**Bacteroides thetaiotaomicron BT_1535 – ABC transporter ATP-binding protein**

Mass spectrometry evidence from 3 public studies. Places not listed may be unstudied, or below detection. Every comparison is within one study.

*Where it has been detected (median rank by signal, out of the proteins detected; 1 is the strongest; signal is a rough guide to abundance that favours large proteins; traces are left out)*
cultured cells	#730 of 2100 (2 studies, 500 to 960)
cultured cells (Bacteroides thetaiotaomicron with Agathobacter rectalis)	#830 of 2000 (1 study)

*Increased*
egg-white protein vs glucose as sole carbon source, in Bacteroides thetaiotaomicron VPI-5482 cultures in minimal medium: quantified only in Egg white (n=3)
mucin vs glucose as sole carbon source, in Bacteroides thetaiotaomicron VPI-5482 cultures in minimal medium: quantified only in Mucin (n=3)
soy protein vs glucose as sole carbon source, in Bacteroides thetaiotaomicron VPI-5482 cultures in minimal medium: quantified only in Soy protein (n=3)
yeast protein vs glucose as sole carbon source, in Bacteroides thetaiotaomicron VPI-5482 cultures in minimal medium: quantified only in Yeast protein (n=3)
BT1221 (G6PDH) deletion vs wild type, in whole cells of Bacteroides thetaiotaomicron VPI-5482: 1.8-fold (n=6)
rokA (glucokinase) deletion vs wild type, in whole cells of Bacteroides thetaiotaomicron VPI-5482: 2.9-fold (n=5)